Epithelium overlying fibroblastic foci compared with alveoli in human idiopathic pulmonary fibrosis lungs (rows 1–257 of 514)

Fibroblastic foci in idiopathic pulmonary fibrosis are covered by abnormal basaloid or transitional epithelial cells. Here this epithelium was compared with alveolar regions from the same disease. Both were cut by laser capture microdissection from formalin-fixed, paraffin-embedded sections.

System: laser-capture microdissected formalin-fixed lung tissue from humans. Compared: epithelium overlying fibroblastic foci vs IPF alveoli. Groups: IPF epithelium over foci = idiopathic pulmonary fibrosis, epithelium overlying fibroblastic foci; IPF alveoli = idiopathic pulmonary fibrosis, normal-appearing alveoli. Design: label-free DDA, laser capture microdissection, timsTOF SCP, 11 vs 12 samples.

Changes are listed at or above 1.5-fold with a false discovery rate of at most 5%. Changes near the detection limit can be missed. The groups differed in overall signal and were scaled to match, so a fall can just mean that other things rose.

Of 2402 proteins compared, 260 were higher and 254 lower in “IPF epithelium over foci” than in “IPF alveoli”.

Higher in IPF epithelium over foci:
- LAD1 Ladinin-1 [O00515] [13-fold]
- FGD6 FYVE, RhoGEF and PH domain-containing protein 6 [Q6ZV73] [11-fold]
- ITGAV Integrin alpha-V [P06756] [9.7-fold]
- PDLIM5 PDZ and LIM domain protein 5 [Q96HC4] [7.7-fold]
- CAPS Calcyphosin [Q13938] [7.1-fold]
- PDLIM4 PDZ and LIM domain protein 4 [P50479] [7-fold]
- COL14A1 Collagen alpha-1(XIV) chain [Q05707] [6.6-fold]
- TUBB3 Tubulin beta-3 chain [Q13509] [6.5-fold]
- CCDC6 Coiled-coil domain-containing protein 6 [Q16204] [5.6-fold]
- EXOSC2 Exosome complex component RRP4 [Q13868] [5.5-fold]
- FDXR NADPH:adrenodoxin oxidoreductase, mitochondrial [P22570] [5.3-fold]
- NUP210 Nuclear pore membrane glycoprotein 210 [Q8TEM1] [5.3-fold]
- ITPR2 Inositol 1,4,5-trisphosphate-gated calcium channel ITPR2 [Q14571] [5.2-fold]
- ALDH3A1 Aldehyde dehydrogenase, dimeric NADP-preferring [P30838] [5.1-fold]
- MYO6 Unconventional myosin-VI [Q9UM54] [5.1-fold]
- PRPF8 Pre-mRNA-processing-splicing factor 8 [Q6P2Q9] [4.8-fold]
- CGN Cingulin [Q9P2M7] [4.8-fold]
- HDGFL2 Hepatoma-derived growth factor-related protein 2 [Q7Z4V5] [4.6-fold]
- ACSL3 Fatty acid CoA ligase Acsl3 [O95573] [4.6-fold]
- CHD4 Chromodomain-helicase-DNA-binding protein 4 [Q14839] [4.4-fold]
- RCC1 Regulator of chromosome condensation [P18754] [4.4-fold]
- GTF2I General transcription factor II-I [P78347] [4.2-fold]
- SF1 Splicing factor 1 [Q15637] [4.2-fold]
- ALDH18A1 Delta-1-pyrroline-5-carboxylate synthase [P54886] [4.2-fold]
- TJP3 Tight junction protein ZO-3 [O95049] [4.1-fold]
- DDX23 Probable ATP-dependent RNA helicase DDX23 [Q9BUQ8] [4-fold]
- TACSTD2 Tumor-associated calcium signal transducer 2 [P09758] [4-fold]
- EPPK1 Epiplakin [P58107] [4-fold]
- HOOK3 Protein Hook homolog 3 [Q86VS8] [4-fold]
- TM9SF2 Transmembrane 9 superfamily member 2 [Q99805] [3.9-fold]
- BAIAP2 BAR/IMD domain-containing adapter protein 2 [Q9UQB8] [3.8-fold]
- LPCAT2 Lysophosphatidylcholine acyltransferase 2 [Q7L5N7] [3.8-fold]
- PDLIM7 PDZ and LIM domain protein 7 [Q9NR12] [3.7-fold]
- SLC35F6 Solute carrier family 35 member F6 [Q8N357] [3.7-fold]
- TRAP1 Heat shock protein 75 kDa, mitochondrial [Q12931] [3.7-fold]
- SRPRA Signal recognition particle receptor subunit alpha [P08240] [3.6-fold]
- CEACAM6 Cell adhesion molecule CEACAM6 [P40199] [3.6-fold]
- PRPF6 Pre-mRNA-processing factor 6 [O94906] [3.6-fold]
- SYTL1 Synaptotagmin-like protein 1 [Q8IYJ3] [3.6-fold]
- PTPN11 Tyrosine-protein phosphatase non-receptor type 11 [Q06124] [3.6-fold]
- CSDE1 Cold shock domain-containing protein E1 [O75534] [3.6-fold]
- TNC Tenascin [P24821] [3.6-fold]
- CNN1 Calponin-1 [P51911] [3.5-fold]
- EFTUD2 116 kDa U5 small nuclear ribonucleoprotein component [Q15029] [3.4-fold]
- HNRNPUL2 Heterogeneous nuclear ribonucleoprotein U-like protein 2 [Q1KMD3] [3.4-fold]
- AGR2 Anterior gradient protein 2 homolog [O95994] [3.3-fold]
- BCLAF1 Bcl-2-associated transcription factor 1 [Q9NYF8] [3.3-fold]
- HSPH1 Heat shock protein 105 kDa [Q92598] [3.2-fold]
- ITGA2 Integrin alpha-2 [P17301] [3.2-fold]
- PARP1 Poly [ADP-ribose] polymerase 1 [P09874] [3.2-fold]
- MRC1 Macrophage mannose receptor 1 [P22897] [3.1-fold]
- KRT7 Keratin, type II cytoskeletal 7 [P08729] [3.1-fold]
- VAPB Vesicle-associated membrane protein-associated protein B/C [O95292] [3.1-fold]
- TOR1AIP1 Torsin-1A-interacting protein 1 [Q5JTV8] [3.1-fold]
- CPT2 Carnitine O-palmitoyltransferase 2, mitochondrial [P23786] [3.1-fold]
- SEC23IP SEC23-interacting protein [Q9Y6Y8] [3-fold]
- INF2 Inverted formin-2 [Q27J81] [3-fold]
- PTGFRN Prostaglandin F2 receptor negative regulator [Q9P2B2] [3-fold]
- EIF4G1 Eukaryotic translation initiation factor 4 gamma 1 [Q04637] [3-fold]
- GIPC1 PDZ domain-containing protein GIPC1 [O14908] [3-fold]
- HMGB3 High mobility group protein B3 [O15347] [3-fold]
- COLGALT1 Procollagen galactosyltransferase 1 [Q8NBJ5] [3-fold]
- SART3 Spliceosome associated factor 3, U4/U6 recycling protein [Q15020] [3-fold]
- ABCF1 ATP-binding cassette sub-family F member 1 [Q8NE71] [3-fold]
- PITRM1 Presequence protease, mitochondrial [Q5JRX3] [2.9-fold]
- HNRNPH2 Heterogeneous nuclear ribonucleoprotein H2 [P55795] [2.9-fold]
- SVIL Supervillin [O95425] [2.9-fold]
- ALYREF THO complex subunit 4 [Q86V81] [2.8-fold]
- PRPF31 U4/U6 small nuclear ribonucleoprotein Prp31 [Q8WWY3] [2.8-fold]
- AEBP1 Adipocyte enhancer-binding protein 1 [Q8IUX7] [2.8-fold]
- FKBP5 Peptidyl-prolyl cis-trans isomerase FKBP5 [Q13451] [2.8-fold]
- TCIRG1 V-type proton ATPase 116 kDa subunit a 3 [Q13488] [2.8-fold]
- SERPINF1 Pigment epithelium-derived factor [P36955] [2.8-fold]
- SEC23B Protein transport protein Sec23B [Q15437] [2.8-fold]
- POLR2E DNA-directed RNA polymerases I, II, and III subunit RPABC1 [P19388] [2.7-fold]
- RBX1 E3 ubiquitin-protein ligase RBX1 [P62877] [2.7-fold]
- APEX1 DNA repair nuclease/redox regulator APEX1 [P27695] [2.7-fold]
- EIF3B Eukaryotic translation initiation factor 3 subunit B [P55884] [2.7-fold]
- LRBA Lipopolysaccharide-responsive and beige-like anchor protein [P50851] [2.7-fold]
- ERGIC3 Endoplasmic reticulum-Golgi intermediate compartment protein 3 [Q9Y282] [2.7-fold]
- FLNC Filamin-C [Q14315] [2.7-fold]
- PKP3 Plakophilin-3 [Q9Y446] [2.7-fold]
- NPC2 NPC intracellular cholesterol transporter 2 [P61916] [2.7-fold]
- PRMT1 Protein arginine N-methyltransferase 1 [Q99873] [2.7-fold]
- TPR Nucleoprotein TPR [P12270] [2.7-fold]
- PSMD3 26S proteasome non-ATPase regulatory subunit 3 [O43242] [2.7-fold]
- TFRC Transferrin receptor protein 1 [P02786] [2.7-fold]
- SFN 14-3-3 protein sigma [P31947] [2.7-fold]
- TMBIM1 Protein lifeguard 3 [Q969X1] [2.7-fold]
- UPP1 Uridine phosphorylase 1 [Q16831] [2.7-fold]
- COPG2 Coatomer subunit gamma-2 [Q9UBF2] [2.6-fold]
- SF3B2 Splicing factor 3B subunit 2 [Q13435] [2.6-fold]
- PBXIP1 Pre-B-cell leukemia transcription factor-interacting protein 1 [Q96AQ6] [2.6-fold]
- PTBP1 Polypyrimidine tract-binding protein 1 [P26599] [2.6-fold]
- HSPA1L Heat shock 70 kDa protein 1-like [P34931] [2.6-fold]
- CYP2S1 Cytochrome P450 2S1 [Q96SQ9] [2.5-fold]
- SF3A1 Splicing factor 3A subunit 1 [Q15459] [2.5-fold]
- ILF3 Interleukin enhancer-binding factor 3 [Q12906] [2.5-fold]
- FKBP3 Peptidyl-prolyl cis-trans isomerase FKBP3 [Q00688] [2.5-fold]
- CRABP2 Cellular retinoic acid-binding protein 2 [P29373] [2.5-fold]
- HMOX2 Heme oxygenase 2 [P30519] [2.5-fold]
- MYG1 MYG1 exonuclease [Q9HB07] [2.5-fold]
- PALLD Palladin [Q8WX93] [2.5-fold]
- RBM8A RNA-binding protein 8A [Q9Y5S9] [2.5-fold]
- KLC4 Kinesin light chain 4 [Q9NSK0] [2.4-fold]
- ADH5 Alcohol dehydrogenase class-3 [P11766] [2.4-fold]
- ADAR Double-stranded RNA-specific adenosine deaminase [P55265] [2.4-fold]
- DBN1 Drebrin [Q16643] [2.4-fold]
- EPS8L2 Epidermal growth factor receptor kinase substrate 8-like protein 2 [Q9H6S3] [2.4-fold]
- STAT3 Signal transducer and activator of transcription 3 [P40763] [2.4-fold]
- MOGS Mannosyl-oligosaccharide glucosidase [Q13724] [2.3-fold]
- LGALS3BP Galectin-3-binding protein [Q08380] [2.3-fold]
- AP1M2 AP-1 complex subunit mu-2 [Q9Y6Q5] [2.3-fold]
- JPT2 Jupiter microtubule associated homolog 2 [Q9H910] [2.3-fold]
- GFPT1 Glutamine--fructose-6-phosphate aminotransferase [isomerizing] 1 [Q06210] [2.3-fold]
- CYP27A1 Sterol 26-hydroxylase, mitochondrial [Q02318] [2.3-fold]
- RBM4 RNA-binding protein 4 [Q9BWF3] [2.3-fold]
- SMARCC2 SWI/SNF complex subunit SMARCC2 [Q8TAQ2] [2.3-fold]
- NUP93 Nuclear pore complex protein Nup93 [Q8N1F7] [2.3-fold]
- RARS1 Arginine--tRNA ligase, cytoplasmic [P54136] [2.3-fold]
- RUVBL1 RuvB-like 1 [Q9Y265] [2.3-fold]
- CCAR2 Cell cycle and apoptosis regulator protein 2 [Q8N163] [2.3-fold]
- MYOF Myoferlin [Q9NZM1] [2.3-fold]
- DHX15 ATP-dependent RNA helicase DHX15 [O43143] [2.3-fold]
- RPRD1B Regulation of nuclear pre-mRNA domain-containing protein 1B [Q9NQG5] [2.3-fold]
- RAB27B Ras-related protein Rab-27B [O00194] [2.2-fold]

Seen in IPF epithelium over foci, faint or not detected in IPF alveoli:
- CROCC Rootletin [Q5TZA2] [10/11 replicates]
- MAD1L1 Mitotic spindle assembly checkpoint protein MAD1 [Q9Y6D9] [9/11 replicates]
- CLDN1 Claudin-1 [O95832] [9/11 replicates]

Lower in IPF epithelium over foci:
- HSPA12B Heat shock 70 kDa protein 12B [Q96MM6] [24-fold]
- PRX Periaxin [Q9BXM0] [18-fold]
- COL6A6 Collagen alpha-6(VI) chain [A6NMZ7] [18-fold]
- NUP107 Nuclear pore complex protein Nup107 [P57740] [17-fold]
- CAVIN2 Caveolae-associated protein 2 [O95810] [15-fold]
- CAV1 Caveolin-1 [Q03135] [14-fold]
- NUP205 Nuclear pore complex protein Nup205 [Q92621] [13-fold]
- HPGD 15-hydroxyprostaglandin dehydrogenase [NAD(+)] [P15428] [13-fold]
- PALM2AKAP2 PALM2-AKAP2 fusion protein [Q9Y2D5] [12-fold]
- PECAM1 Platelet endothelial cell adhesion molecule [P16284] [11-fold]
- SPATA18 Mitochondria-eating protein [Q8TC71] [11-fold]
- DHRS4 Dehydrogenase/reductase SDR family member 4 [Q9BTZ2] [11-fold]
- AOC3 Amine oxidase [copper-containing] 3 [Q16853] [10-fold]
- EHD2 EH domain-containing protein 2 [Q9NZN4] [10-fold]
- PODXL Podocalyxin [O00592] [10-fold]
- BST2 Bone marrow stromal antigen 2 [Q10589] [9.6-fold]
- ITGA1 Integrin alpha-1 [P56199] [9.3-fold]
- AGER Advanced glycosylation end product-specific receptor [Q15109] [9-fold]
- CAVIN1 Caveolae-associated protein 1 [Q6NZI2] [8.8-fold]
- CA4 Carbonic anhydrase 4 [P22748] [8.6-fold]
- GOLGA4 Golgin subfamily A member 4 [Q13439] [8.6-fold]
- ADH1B All-trans-retinol dehydrogenase [NAD(+)] ADH1B [P00325] [8.2-fold]
- PTGR2 Prostaglandin reductase 2 [Q8N8N7] [7.6-fold]
- SRSF11 Serine/arginine-rich splicing factor 11 [Q05519] [7.5-fold]
- MAP7D1 MAP7 domain-containing protein 1 [Q3KQU3] [7.2-fold]
- TIAL1 Nucleolysin TIAR [Q01085] [6.9-fold]
- SERPINB9 Serpin B9 [P50453] [6.6-fold]
- EPB41L2 Band 4.1-like protein 2 [O43491] [6.5-fold]
- MFAP2 Microfibrillar-associated protein 2 [P55001] [6.4-fold]
- DNPEP Aspartyl aminopeptidase [Q9ULA0] [6.4-fold]
- VWF von Willebrand factor [P04275] [6.2-fold]
- AFP Alpha-fetoprotein [P02771] [6-fold]
- TOP1 DNA topoisomerase 1 [P11387] [5.8-fold]
- MYO1C Unconventional myosin-Ic [O00159] [5.8-fold]
- GIMAP4 GTPase IMAP family member 4 [Q9NUV9] [5.7-fold]
- AHSG Alpha-2-HS-glycoprotein [P02765] [5.5-fold]
- NPNT Nephronectin [Q6UXI9] [5.2-fold]
- COL4A1 Collagen alpha-1(IV) chain [P02462] [5.1-fold]
- TNXB Tenascin-X [P22105] [5.1-fold]
- NES Nestin [P48681] [5.1-fold]
- RALA Ras-related protein Ral-A [P11233] [5-fold]
- TPSB2 Tryptase beta-2 [P20231] [5-fold]
- MYH10 Myosin-10 [P35580] [4.9-fold]
- FAHD1 Oxaloacetate tautomerase FAHD1, mitochondrial [Q6P587] [4.9-fold]
- LAMA4 Laminin subunit alpha-4 [Q16363] [4.8-fold]
- CAVIN3 Caveolae-associated protein 3 [Q969G5] [4.8-fold]
- NIF3L1 NIF3-like protein 1 [Q9GZT8] [4.8-fold]
- F13A1 Coagulation factor XIII A chain [P00488] [4.7-fold]
- FHL1 Four and a half LIM domains protein 1 [Q13642] [4.7-fold]
- CUL4A Cullin-4A [Q13619] [4.7-fold]
- PALM Paralemmin-1 [O75781] [4.6-fold]
- TNS1 Tensin-1 [Q9HBL0] [4.6-fold]
- CD34 Hematopoietic progenitor cell antigen CD34 [P28906] [4.6-fold]
- BCAM Basal cell adhesion molecule [P50895] [4.6-fold]
- CTSG Cathepsin G [P08311] [4.6-fold]
- GNG2 Guanine nucleotide-binding protein G(I)/G(S)/G(O) subunit gamma-2 [P59768] [4.4-fold]
- MFAP4 Microfibril-associated glycoprotein 4 [P55083] [4.4-fold]
- ELN Elastin [P15502] [4.3-fold]
- FBN1 Fibrillin-1 [P35555] [4.3-fold]
- LAMC1 Laminin subunit gamma-1 [P11047] [4.2-fold]
- RALGAPA2 Ral GTPase-activating protein subunit alpha-2 [Q2PPJ7] [4.2-fold]
- ABCA3 Phospholipid-transporting ATPase ABCA3 [Q99758] [4.2-fold]
- LAMA5 Laminin subunit alpha-5 [O15230] [4.1-fold]
- FBLN5 Fibulin-5 [Q9UBX5] [4-fold]
- LAMA3 Laminin subunit alpha-3 [Q16787] [4-fold]
- UBE2K Ubiquitin-conjugating enzyme E2 K [P61086] [4-fold]
- COL6A1 Collagen alpha-1(VI) chain [P12109] [3.9-fold]
- FERMT2 Fermitin family homolog 2 [Q96AC1] [3.9-fold]
- EHD1 EH domain-containing protein 1 [Q9H4M9] [3.9-fold]
- NHERF2 Na(+)/H(+) exchange regulatory cofactor NHE-RF2 [Q15599] [3.8-fold]
- LAMB2 Laminin subunit beta-2 [P55268] [3.8-fold]
- ELANE Neutrophil elastase [P08246] [3.7-fold]
- WNK1 Serine/threonine-protein kinase WNK1 [Q9H4A3] [3.7-fold]
- CFAP57 Cilia- and flagella-associated protein 57 [Q96MR6] [3.6-fold]
- IGKV2-24 Immunoglobulin kappa variable 2-24 [A0A0C4DH68] [3.6-fold]
- COL6A2 Collagen alpha-2(VI) chain [P12110] [3.6-fold]
- DES Desmin [P17661] [3.6-fold]
- WARS1 Tryptophan--tRNA ligase, cytoplasmic [P23381] [3.6-fold]
- PCDH1 Protocadherin-1 [Q08174] [3.6-fold]
- NEBL Nebulette [O76041] [3.5-fold]
- LMCD1 LIM and cysteine-rich domains protein 1 [Q9NZU5] [3.5-fold]
- ENTPD1 Ectonucleoside triphosphate diphosphohydrolase 1 [P49961] [3.4-fold]
- LIMCH1 LIM and calponin homology domains-containing protein 1 [Q9UPQ0] [3.4-fold]
- KANK2 KN motif and ankyrin repeat domain-containing protein 2 [Q63ZY3] [3.4-fold]
- DEFA1 Neutrophil defensin 1 [P59665] [3.4-fold]
- OXSR1 Serine/threonine-protein kinase OSR1 [O95747] [3.4-fold]
- COL8A1 Collagen alpha-1(VIII) chain [P27658] [3.3-fold]
- RRAS Ras-related protein R-Ras [P10301] [3.3-fold]
- CD14 Monocyte differentiation antigen CD14 [P08571] [3.2-fold]
- MAOB Amine oxidase [flavin-containing] B [P27338] [3.2-fold]
- NDRG1 Protein NDRG1 [Q92597] [3.1-fold]
- PLLP Plasmolipin [Q9Y342] [3.1-fold]
- AZU1 Azurocidin [P20160] [3.1-fold]
- GIMAP1 GTPase IMAP family member 1 [Q8WWP7] [3.1-fold]
- MAPK3 Mitogen-activated protein kinase 3 [P27361] [3-fold]
- DPT Dermatopontin [Q07507] [3-fold]
- BAZ1B Tyrosine-protein kinase BAZ1B [Q9UIG0] [3-fold]
- COL6A3 Collagen alpha-3(VI) chain [P12111] [3-fold]
- STXBP3 Syntaxin-binding protein 3 [O00186] [3-fold]
- SRM Spermidine synthase [P19623] [3-fold]
- CDH13 Cadherin-13 [P55290] [3-fold]
- AKAP8 A-kinase anchor protein 8 [O43823] [3-fold]
- SH3BP1 SH3 domain-binding protein 1 [Q9Y3L3] [2.9-fold]
- NNMT Nicotinamide N-methyltransferase [P40261] [2.9-fold]
- KPNA3 Importin subunit alpha-4 [O00505] [2.9-fold]
- MACF1 Microtubule-actin cross-linking factor 1, isoforms 1/2/3/4/5 [Q9UPN3] [2.9-fold]
- MARCKS Myristoylated alanine-rich C-kinase substrate [P29966] [2.9-fold]
- COL4A2 Collagen alpha-2(IV) chain [P08572] [2.8-fold]
- RNASE7 Ribonuclease 7 [Q9H1E1] [2.8-fold]
- TAPBP Tapasin [O15533] [2.8-fold]
- MCAM Cell surface glycoprotein MUC18 [P43121] [2.8-fold]
- PAPSS2 Bifunctional 3'-phosphoadenosine 5'-phosphosulfate synthase 2 [O95340] [2.8-fold]
- ACE Angiotensin-converting enzyme [P12821] [2.8-fold]
- PSMA4 Proteasome subunit alpha type-4 [P25789] [2.8-fold]
- ITGB1 Integrin beta-1 [P05556] [2.8-fold]
- TGM2 Protein-glutamine gamma-glutamyltransferase 2 [P21980] [2.7-fold]
- SPTAN1 Spectrin alpha chain, non-erythrocytic 1 [Q13813] [2.7-fold]
- PRELP Prolargin [P51888] [2.7-fold]
- PARVA Alpha-parvin [Q9NVD7] [2.7-fold]
- HBA1 Hemoglobin subunit alpha [P69905] [2.7-fold]
- CLIC5 Chloride intracellular channel protein 5 [Q9NZA1] [2.6-fold]
- VPS11 Vacuolar protein sorting-associated protein 11 homolog [Q9H270] [2.6-fold]
- SLC44A2 Choline transporter-like protein 2 [Q8IWA5] [2.6-fold]
- ANXA6 Annexin A6 [P08133] [2.6-fold]
- CES1 Liver carboxylesterase 1 [P23141] [2.6-fold]
- COL3A1 Collagen alpha-1(III) chain [P02461] [2.5-fold]
- SPTBN1 Spectrin beta chain, non-erythrocytic 1 [Q01082] [2.5-fold]

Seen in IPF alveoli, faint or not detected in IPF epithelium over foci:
- RASIP1 Ras-interacting protein 1 [Q5U651] [10/12 replicates]

Proteins higher in the epithelium over foci include junctional and epithelial proteins such as claudin-1, cingulin, ZO-3, TACSTD2 and ladinin-1, along with splicing factors. Proteins lower include markers of capillary endothelium (PECAM1, carbonic anhydrase 4, caveolins) and of type I alveolar cells (AGER). Much of the difference therefore reflects which cell types each captured region contains.